== Caenorhabditis elegans hsp-12.2 – Heat shock protein Hsp-12.2 ==

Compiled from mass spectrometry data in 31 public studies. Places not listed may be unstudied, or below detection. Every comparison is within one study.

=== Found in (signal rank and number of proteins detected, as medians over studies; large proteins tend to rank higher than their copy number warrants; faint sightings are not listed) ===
• whole body  no. 320 of 5100 (8 studies, middle half 240 to 390)
• adult worm  no. 270 of 2100 (1 study)
• L4 larva  no. 440 of 3800 (2 studies, 400 to 460)
• whole organism  no. 600 of 4100 (6 studies, 170 to 1200)
• gravid adult  no. 550 of 3400 (1 study)
• dauer larva  no. 600 of 3100 (1 study)
• whole worm  no. 420 of 1400 (1 study)
• whole animal  no. 910 of 4700 (4 studies, 550 to 1300)
• larva  no. 800 of 3300 (1 study)
• young adult  no. 920 of 3000 (4 studies, 580 to 1100)
• gonad  no. 1000 of 2500 (1 study)
• intestine  no. 1300 of 2100 (1 study)

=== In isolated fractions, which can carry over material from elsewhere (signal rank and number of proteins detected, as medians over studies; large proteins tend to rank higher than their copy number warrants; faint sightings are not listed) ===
• whole-animal lysate, soluble fraction  no. 270 of 4000 (1 study)
• larva, soluble fraction  no. 160 of 790 (1 study)

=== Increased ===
• mobility class C vs mobility class B, in single whole aged Caenorhabditis elegans worms: 1.8x (n=10)
• added Sip1 vs no added chaperone, in soluble fraction of lysate from non-synchronized hsp-17 deletion Caenorhabditis elegans heated at 37 °C: 1.6x (n=4)
• 200 µg/mL silica nanoparticles vs water mock control, in whole 4-day-old adult Caenorhabditis elegans EG1285 unc-47p::GFP GABAergic reporter worms: 1.9x (n=6)

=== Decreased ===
• adult day 10 vs adult day 1, in single whole adult Caenorhabditis elegans worms: 1.6x (n=10)
• adult day 5 vs adult day 1, in single whole adult Caenorhabditis elegans worms: 1.7x (n=11)

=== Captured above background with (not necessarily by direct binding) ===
• Hsp16.2 pull-down vs pre-immune serum control, at 20 °C, in antiserum co-immunoprecipitations from lysate of mixed-stage Caenorhabditis elegans worms: 21x (n=3)
• Hsp16.2 pull-down vs pre-immune serum control, at 37 °C, in antiserum co-immunoprecipitations from lysate of mixed-stage Caenorhabditis elegans worms: 38x (n=3)
• TurboID::PRG-1 pull-down vs TurboID::PIE-1 3'UTR control, in TurboID proximity-labelling pull-downs from adult Caenorhabditis elegans: 7x (n=3)